Proteins of the membrane fraction of Synechocystis sp. PCC 6803 across abiotic stress conditions (rows 1–270 of 2167)

Synechocystis sp. PCC 6803 is a unicellular cyanobacterium widely used as a model for oxygenic photosynthesis. Cultures were grown under normal conditions or exposed to nitrogen starvation, iron deficiency, cold (22 °C), heat (38 °C) or darkness. Cells were broken with beads, and membranes were pelleted at 100,000 x g and washed, leaving soluble proteins behind. This page combines the membrane fractions from all of these conditions.

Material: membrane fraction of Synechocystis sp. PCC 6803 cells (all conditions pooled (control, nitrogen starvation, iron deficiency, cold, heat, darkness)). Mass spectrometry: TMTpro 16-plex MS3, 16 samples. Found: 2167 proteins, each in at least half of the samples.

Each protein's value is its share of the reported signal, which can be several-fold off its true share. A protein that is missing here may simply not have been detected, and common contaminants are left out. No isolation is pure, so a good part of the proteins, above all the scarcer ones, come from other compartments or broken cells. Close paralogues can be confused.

1. Photosystem I P700 chlorophyll a apoprotein A1 (psaA) [P29254]: 32000 ppm
2. ATP synthase subunit beta (atpD) [P26527]: 30000 ppm
3. Elongation factor Tu (tuf) [P74227]: 29000 ppm
4. Phycobiliprotein ApcE (apcE) [Q55544]: 25000 ppm
5. Bicarbonate-binding protein CmpA (cmpA) [Q55460]: 23000 ppm
6. ATP synthase subunit alpha (atpA) [P27179]: 23000 ppm
7. Carboxysome assembly protein CcmM (ccmM) [P72758]: 12000 ppm
8. probable porin (slr1908): 12000 ppm
9. Photosystem II CP47 reaction center protein (psbB) [P05429]: 11000 ppm
10. Ribulose bisphosphate carboxylase large chain (cbbL) [P54205]: 11000 ppm
11. NAD(P)H-quinone oxidoreductase subunit K 1 (ndhK1) [P19050]: 9700 ppm
12. probable porin (slr1841): 9200 ppm
13. Photosystem II CP43 reaction center protein (psbC) [P09193]: 7900 ppm
14. ATP-dependent zinc metalloprotease FtsH 4 (ftsH4) [P73437]: 7800 ppm
15. Cytochrome f (petA) [P26287]: 7600 ppm
16. S-layer protein (sll1951) [P73817]: 7400 ppm
17. Photosystem I P700 chlorophyll a apoprotein A2 (psaB) [P29255]: 7000 ppm
18. C-phycocyanin beta subunit (cpcB) [Q54714]: 6800 ppm
19. Orange carotenoid-binding protein (slr1963) [P74102]: 6200 ppm
20. Phycobilisome 32.1 kDa linker polypeptide, phycocyanin-associated, rod 1 (cpcC1) [P73203]: 6100 ppm
21. Photosystem I reaction center subunit II (psaD) [P19569]: 6100 ppm
22. Translation initiation factor IF-2 (infB) [P72689]: 6000 ppm
23. Photosystem II extrinsic protein O (psbO) [P10549]: 5800 ppm
24. Nitrate/nitrite binding protein NrtA (nrtA) [P73452]: 5700 ppm
25. Photosystem I reaction center subunit XI (psaL) [P37277]: 5600 ppm
26. periplasmic protein, ABC-type urea transport system substrate-binding protein (slr0447): 5500 ppm
27. periplasmic binding protein of ABC transporter for natural amino acids (slr0559): 5200 ppm
28. Large ribosomal subunit protein uL1 (rplA) [P36236]: 5200 ppm
29. pilin polypeptide PilA1 (sll1694): 5100 ppm
30. pilus assembly protein homologous to general secretion pathway protein D (slr1277): 5000 ppm
31. phosphate-binding periplasmic protein precursor (PBP) (sll0680): 4900 ppm
32. Large ribosomal subunit protein uL2 (rplB) [P73317]: 4800 ppm
33. ATP-dependent zinc metalloprotease FtsH 2 (ftsH2) [Q55700]: 4600 ppm
34. Large ribosomal subunit protein uL6 (rplF) [P73306]: 4500 ppm
35. Slr0552 protein (slr0552): 4400 ppm
36. Sll0185 protein (sll0185): 4300 ppm
37. ATP-dependent Clp protease ATPase subunit (sll0020): 4300 ppm
38. Pyruvate kinase 2 (pyk2) [P73534]: 4100 ppm
39. Slr0876 protein (slr0876): 3900 ppm
40. D-3-phosphoglycerate dehydrogenase (serA) [P73821]: 3900 ppm
41. Sll0180 protein (sll0180): 3800 ppm
42. Photosystem II protein D1 2 (psbA2) [P16033]: 3800 ppm
43. NAD(P)H-quinone oxidoreductase subunit H (ndhH) [P27724]: 3700 ppm
44. Phycobilisome rod-core linker polypeptide CpcG (cpcG) [P73093]: 3600 ppm
45. Polyribonucleotide nucleotidyltransferase (pnp) [P72659]: 3500 ppm
46. pyruvate dehydrogenase dihydrolipoamide acetyltransferase component (E2) (sll1841): 3500 ppm
47. Putative thylakoid lumen peptidyl-prolyl cis-trans isomerase sll0408 (sll0408) [Q55118]: 3400 ppm
48. Large ribosomal subunit protein uL14 (rplN) [P73310]: 3400 ppm
49. Phycobilisome 32.1 kDa linker polypeptide, phycocyanin-associated, rod 2 (cpcC2) [P73204]: 3400 ppm
50. ATP-dependent zinc metalloprotease FtsH 3 (ftsH3) [P72991]: 3200 ppm
51. Elongation factor G 1 (fusA) [P28371]: 3200 ppm
52. Chaperonin GroEL 1 (groEL1) [Q05972]: 3200 ppm
53. NAD(P)H-quinone oxidoreductase subunit I (ndhI) [P26525]: 3100 ppm
54. Epimerase family protein slr1223 (slr1223) [P73467]: 3100 ppm
55. proline oxidase (sll1561): 3100 ppm
56. Bicarbonate transport ATP-binding protein CmpC (cmpC) [Q55462]: 3100 ppm
57. RND multidrug efflux transporter (slr0369): 3000 ppm
58. Glycogen synthase 1 (glgA1) [P74521]: 3000 ppm
59. Elongation factor G 2 (fusB) [P74228]: 3000 ppm
60. protein involved in low CO2-inducible, high affinity CO2 uptake (sll1734): 3000 ppm
61. molybdopterin biosynthesis MoeB protein (sll1536): 2900 ppm
62. Putative methyl-accepting chemotaxis protein sll0041 (sll0041) [Q55445]: 2800 ppm
63. unknown protein (sll1583): 2800 ppm
64. pyruvate dehydrogenase E1 component, alpha subunit (slr1934): 2800 ppm
65. Slr0606 protein (slr0606): 2700 ppm
66. Cell division protein FtsZ (ftsZ) [P73456]: 2600 ppm
67. Allophycocyanin beta chain (apcB) [Q01952]: 2600 ppm
68. Uncharacterized protein sll1735 (sll1735) [P73392]: 2600 ppm
69. Ketol-acid reductoisomerase (NADP(+)) (ilvC) [P29107]: 2600 ppm
70. Photosystem I reaction center subunit III (psaF) [P29256]: 2600 ppm
71. Ribonuclease E (rne) [P72656]: 2600 ppm
72. Membrane-associated protein slr1513 (slr1513) [P73954]: 2500 ppm
73. Photosystem II assembly lipoprotein Ycf48 (ycf48) [P73069]: 2500 ppm
74. unknown protein (slr0907): 2400 ppm
75. Cytochrome b6-f complex iron-sulfur subunit 2 (petC2) [P26290]: 2400 ppm
76. probable porin (slr0042): 2400 ppm
77. Small ribosomal subunit protein bS1A (rps1A) [P73530]: 2400 ppm
78. antioxidant protein (slr1198): 2400 ppm
79. Putative diflavin flavoprotein A 4 (dfa4) [P72721]: 2400 ppm
80. pyridine nucleotide transhydrogenase alpha subunit (slr1239): 2300 ppm
81. Small ribosomal subunit protein uS5 (rpsE) [P73304]: 2300 ppm
82. Large ribosomal subunit protein bL27 (rpmA) [P74267]: 2200 ppm
83. Glutamine synthetase (glnA) [P77961]: 2100 ppm
84. Protein translocase subunit SecA (secA) [Q55709]: 2100 ppm
85. Cytochrome b6 (petB) [Q57038]: 2100 ppm
86. NAD(P)H-quinone oxidoreductase subunit M (ndhM) [P74338]: 2100 ppm
87. unknown protein (slr0962): 2100 ppm
88. Diflavin flavoprotein A 1 (dfa1) [Q55393]: 2100 ppm
89. periplasmic protein, putative polar amino acid transport system substrate-binding protein (sll1762): 2000 ppm
90. Uncharacterized protein sll1526 (sll1526) [P74360]: 2000 ppm
91. glutamate--ammonia ligase (slr0288): 2000 ppm
92. probable extracellular solute-binding protein (slr1962): 2000 ppm
93. Flotillin family inner membrane protein sll1021 (sll1021) [P72929]: 2000 ppm
94. toxin secretion ABC transporter ATP-binding protein (sll1180): 2000 ppm
95. hypothetical protein (ssr2998): 2000 ppm
96. Protein translocase subunit SecD (secD) [Q55610]: 2000 ppm
97. Rubredoxin (rub) [P73068]: 2000 ppm
98. Chaperone protein DnaK2 (dnaK2) [P22358]: 2000 ppm
99. D-fructose 1,6-bisphosphatase class 2/sedoheptulose 1,7-bisphosphatase (slr2094) [P73922]: 1900 ppm
100. cation-transporting p-type ATPase PacL (sll0672): 1900 ppm
101. Slr1506 protein (slr1506): 1900 ppm
102. Large ribosomal subunit protein uL3 (rplC) [P73320]: 1900 ppm
103. Sll1106 protein (sll1106): 1900 ppm
104. similar to hemolysin secretion protein (sll1181): 1900 ppm
105. Slr0483 protein (slr0483): 1900 ppm
106. Geranylgeranyl diphosphate reductase (chlP) [Q55087]: 1900 ppm
107. Chaperone protein dnaK3 (dnaK3) [P73098]: 1800 ppm
108. Iron uptake protein A1 (futA1) [P72827]: 1800 ppm
109. Large ribosomal subunit protein bL9 (rplI) [P42352]: 1800 ppm
110. Sll1053 protein (sll1053): 1800 ppm
111. Signal recognition particle protein (ffh) [P74214]: 1800 ppm
112. Slr1624 protein (slr1624): 1800 ppm
113. periplasmic protein, function unknown (sll0319): 1700 ppm
114. methyl-accepting chemotaxis protein (sll1294): 1700 ppm
115. Large ribosomal subunit protein uL11 (rplK) [P36237]: 1700 ppm
116. methyl-accepting chemotaxis protein, required for the biogenesis of thick pilli (slr1044): 1700 ppm
117. DNA gyrase subunit B (gyrB) [P77966]: 1700 ppm
118. Peroxiredoxin sll1621 (sll1621) [P73728]: 1700 ppm
119. Photosystem I iron-sulfur center (psaC) [P32422]: 1700 ppm
120. unknown protein (sll1338): 1700 ppm
121. Sll0735 protein (sll0735): 1600 ppm
122. Thioredoxin (trxA) [P52231]: 1600 ppm
123. glutathione S-transferase (sll1545): 1600 ppm
124. Phosphoenolpyruvate carboxylase (ppc) [P74299]: 1600 ppm
125. long-chain-fatty-acid CoA ligase (slr1609): 1600 ppm
126. glycogen phosphorylase (slr1367): 1600 ppm
127. Slr0244 protein (slr0244): 1600 ppm
128. Small ribosomal subunit protein uS3 (rpsC) [P73314]: 1500 ppm
129. Slr0848 protein (slr0848): 1500 ppm
130. C-phycocyanin alpha subunit (cpcA) [Q54715]: 1500 ppm
131. Glyceraldehyde-3-phosphate dehydrogenase 2 (gap2) [P80505]: 1500 ppm
132. DNA-directed RNA polymerase subunit beta' (rpoC2) [P73334]: 1500 ppm
133. Light-dependent protochlorophyllide reductase (por) [Q59987]: 1500 ppm
134. probable fimbrial assembly protein PilM, required for motility (slr1274): 1500 ppm
135. Slr1103 protein (slr1103): 1500 ppm
136. Acetoacetyl-CoA reductase (phaB) [P73826]: 1500 ppm
137. Low-affinity Na(+)/H(+) antiporter NhaS1 (nhaS1) [P73863]: 1500 ppm
138. Photosystem I reaction center subunit IV (psaE) [P12975]: 1400 ppm
139. Slr1579 protein (slr1579): 1400 ppm
140. probable GTP binding protein (sll0245): 1400 ppm
141. unknown protein (sll0923): 1400 ppm
142. probable anion transporting ATPase (slr1794): 1400 ppm
143. prohibitin (slr1106): 1400 ppm
144. Iron-sulfur cluster carrier protein (mrp) [P53383]: 1400 ppm
145. NAD(P)H-quinone oxidoreductase subunit N (ndhN) [P74069]: 1400 ppm
146. Membrane protein insertase YidC (yidC) [P74155]: 1400 ppm
147. Dihydrolipoyl dehydrogenase (lpdA) [P72740]: 1400 ppm
148. Large ribosomal subunit protein uL4 (rplD) [P73319]: 1400 ppm
149. Ferredoxin--NADP reductase (petH) [Q55318]: 1400 ppm
150. Probable glycogen synthase 2 (glgA2) [P72623]: 1400 ppm
151. Probable RuBisCO transcriptional regulator (rbcR) [P73123]: 1400 ppm
152. RND multidrug efflux transporter (slr2131): 1400 ppm
153. 1-deoxy-D-xylulose-5-phosphate synthase (dxs) [P73067]: 1300 ppm
154. Slr1590 protein (slr1590): 1300 ppm
155. Large ribosomal subunit protein uL15 (rplO) [P73303]: 1300 ppm
156. Putative regulatory protein ssl2874 (ssl2874) [P74607]: 1300 ppm
157. Small ribosomal subunit protein uS11 (rpsK) [P73298]: 1300 ppm
158. Aspartate--tRNA(Asp/Asn) ligase (aspS) [P73851]: 1300 ppm
159. two-component hybrid sensor and regulator (slr0322): 1300 ppm
160. Uncharacterized protein slr1128 (slr1128) [P72655]: 1300 ppm
161. DNA topoisomerase 1 (topA) [P73810]: 1300 ppm
162. NAD(P)H-quinone oxidoreductase subunit J (ndhJ) [P19125]: 1300 ppm
163. Chaperonin GroEL 2 (groEL2) [P22034]: 1300 ppm
164. oligopeptide binding protein of ABC transporter (slr1740): 1200 ppm
165. Leucine--tRNA ligase (leuS) [P73274]: 1200 ppm
166. Sll0381 protein (sll0381): 1200 ppm
167. Large ribosomal subunit protein bL28 (rpmB) [P72851]: 1200 ppm
168. Elongation factor Ts (tsf) [P74070]: 1200 ppm
169. Uncharacterized protein sll0936 (sll0936) [P72861]: 1200 ppm
170. Large ribosomal subunit protein bL19 (rplS) [P36239]: 1200 ppm
171. Large ribosomal subunit protein uL5 (rplE) [P73308]: 1200 ppm
172. Chaperone protein ClpB 1 (clpB1) [P74459]: 1200 ppm
173. Photosystem II D2 protein (psbD) [P09192]: 1200 ppm
174. Putative ATP-dependent Clp protease proteolytic subunit-like (clpR) [P74466]: 1200 ppm
175. tRNA uridine 5-carboxymethylaminomethyl modification enzyme MnmG (mnmG) [Q55694]: 1200 ppm
176. Large ribosomal subunit protein uL24 (rplX) [P73309]: 1200 ppm
177. Large ribosomal subunit assembly factor BipA (bipA) [P72749]: 1100 ppm
178. Large ribosomal subunit protein bL20 (rplT) [P48957]: 1100 ppm
179. Nitrogen regulatory protein P-II (glnB) [Q55247]: 1100 ppm
180. cell division protein Ftn2 homolog (sll0169): 1100 ppm
181. Bicarbonate transport ATP-binding protein CmpD (cmpD) [Q55463]: 1100 ppm
182. probable general secretion pathway protein E (slr0079): 1100 ppm
183. hypothetical protein YCF39 (sll1218): 1100 ppm
184. Chaperone protein ClpB 2 (clpB2) [P74361]: 1100 ppm
185. Uncharacterized WD repeat-containing protein sll0163 (sll0163) [Q55563]: 1100 ppm
186. Slr0013 protein (slr0013): 1100 ppm
187. ATP synthase subunit c (atpE) [P27182]: 1100 ppm
188. Sll0272 protein (sll0272): 1100 ppm
189. HtpG, heat shock protein 90, molecular chaperone (sll0430): 1000 ppm
190. response regulator for energy transfer from phycobilisomes to photosystems (slr0947): 1000 ppm
191. 3-oxoacyl-[acyl-carrier-protein] reductase (fabG) [P73574]: 1000 ppm
192. unknown protein (sll1528): 1000 ppm
193. ATP synthase subunit delta (atpH) [P27180]: 1000 ppm
194. Translation initiation factor IF-3 (infC) [P72874]: 1000 ppm
195. Magnesium-chelatase subunit ChlI (chlI) [P51634]: 1000 ppm
196. Uncharacterized protein sll0036 (sll0036) [Q55452]: 1000 ppm
197. pyruvate dehydrogenase E1 component, beta subunit (sll1721): 1000 ppm
198. unknown protein (slr0476): 1000 ppm
199. Nitrate import ATP-binding protein NrtC (nrtC) [P73450]: 1000 ppm
200. Transcription regulator LexA (lexA) [P73722]: 990 ppm
201. Slr1275 protein (slr1275): 990 ppm
202. transketolase (sll1070): 990 ppm
203. Ribonuclease J (rnj) [P54123]: 990 ppm
204. Putative arsenical pump-driving ATPase (sll0086) [Q55794]: 990 ppm
205. Protein FLAP1 homolog A (flpA) [P74433]: 990 ppm
206. aspartate kinase (slr0657): 980 ppm
207. ATP-dependent zinc metalloprotease FtsH 1 (ftsH1) [P73179]: 980 ppm
208. Co-chaperonin GroES (groES) [Q05971]: 970 ppm
209. sodium-dependent bicarbonate transporter (slr1512): 970 ppm
210. unknown protein (sll0446): 960 ppm
211. unknown protein (slr1028): 960 ppm
212. Acetazolamide conferring resistance protein zam (zam) [Q46363]: 960 ppm
213. Glutamyl-tRNA(Gln) amidotransferase subunit A (gatA) [P73558]: 960 ppm
214. Putative diflavin flavoprotein A 2 (dfa2) [P72723]: 950 ppm
215. Sll0606 protein (sll0606): 940 ppm
216. unknown protein (sll1830): 940 ppm
217. Acetylglutamate kinase (argB) [P73326]: 930 ppm
218. ABC transporter ATP-binding protein (sll1927): 930 ppm
219. unknown protein (slr0909): 920 ppm
220. Carboxysome shell protein CcmK2 (ccmK2) [P72761]: 910 ppm
221. threonine synthase (sll1688): 910 ppm
222. Circadian clock protein KaiB3 (kaiB3) [Q55819]: 900 ppm
223. pilus biogenesis protein homologous to general secretion pathway protein E (slr0063): 900 ppm
224. unknown protein (sll1873): 900 ppm
225. Sll1150 protein (sll1150): 900 ppm
226. ATP-binding protein of sugar ABC transporter (slr1224): 890 ppm
227. Large ribosomal subunit protein bL31 (rpmE) [P73292]: 890 ppm
228. similar to UDP-glucose 4-epimerase (slr1617): 890 ppm
229. penicillin-binding protein (sll1434): 870 ppm
230. chloroplastic outer envelope membrane protein homolog (slr1227): 860 ppm
231. Phenylalanine--tRNA ligase beta subunit (pheT) [P74296]: 860 ppm
232. CinA-like protein (slr0427) [Q55760]: 850 ppm
233. Acetolactate synthase small subunit (ilvH) [Q55141]: 850 ppm
234. probable protein phosphatase (sll1033): 850 ppm
235. Phosphate acyltransferase (plsX) [P73950]: 850 ppm
236. Small ribosomal subunit protein uS4 (rpsD) [P48939]: 840 ppm
237. Small ribosomal subunit protein uS9 (rpsI) [P73293]: 840 ppm
238. NAD(P)H-quinone oxidoreductase subunit O (ndhO) [P74771]: 830 ppm
239. 47 kD protein (slr0609): 820 ppm
240. Photosystem I assembly protein Ycf4 (ycf4) [P72705]: 800 ppm
241. Phosphoglycerate kinase (pgk) [P74421]: 800 ppm
242. periplasmic protein, function unknown (slr1270): 790 ppm
243. Large ribosomal subunit protein uL13 (rplM) [P73294]: 790 ppm
244. Slr0695 protein (slr0695): 790 ppm
245. Uncharacterized protein sll1895 (sll1895) [P74101]: 780 ppm
246. unknown protein (slr0442): 780 ppm
247. Uncharacterized protein sll0772 (sll0772) [P15730]: 780 ppm
248. DNA gyrase subunit A (gyrA) [Q55738]: 780 ppm
249. Septum site-determining protein MinD (minD) [Q55900]: 770 ppm
250. unknown protein (sll1530): 770 ppm
251. Uncharacterized AAA domain-containing protein ycf46 (slr0374): 770 ppm
252. DNA-directed RNA polymerase subunit beta (rpoB) [P77965]: 760 ppm
253. Chaperone protein DnaJ 1 (dnaJ1) [Q55505]: 760 ppm
254. Slr1104 protein (slr1104): 760 ppm
255. diaphorase subunit of the bidirectional hydrogenase (sll1221): 760 ppm
256. Fructose-bisphosphate aldolase class 2 (fbaA) [Q55664]: 750 ppm
257. Sll0749 protein (sll0749): 750 ppm
258. isoamylase (slr1857): 750 ppm
259. 3-isopropylmalate dehydratase large subunit (leuC) [P54384]: 750 ppm
260. Slr0670 protein (slr0670): 750 ppm
261. Protein RecA (recA) [P74737]: 740 ppm
262. Probable peptidyl-prolyl cis-trans isomerase sll0227 (sll0227) [P72704]: 740 ppm
263. Malate dehydrogenase (mdh) [Q55383]: 740 ppm
264. 2-isopropylmalate synthase (leuA) [P48576]: 740 ppm
265. Chaperone protein dnaK1 (dnaK1) [Q55154]: 740 ppm
266. Small ribosomal subunit protein uS8 (rpsH) [P73307]: 740 ppm
267. Large ribosomal subunit protein uL23 (rplW) [P73318]: 730 ppm
268. Photosystem II assembly factor Ycf39 (ycf39) [P74429]: 730 ppm
269. biotin carboxylase (sll0053): 720 ppm
270. twitching motility protein PilT (slr0161): 720 ppm

Among the most abundant proteins are the photosystem I core (PsaA), ATP synthase subunits and the phycobilisome anchor ApcE, with the photosystem II antenna proteins CP47 and CP43 also prominent, all features of thylakoid membranes. Outer membrane porins, an S-layer protein and the type IV pilin PilA1 show that the cell envelope also pelleted with the membranes. Soluble proteins such as elongation factor Tu and the Rubisco large subunit are also abundant, a common carry-over in crude membrane pellets.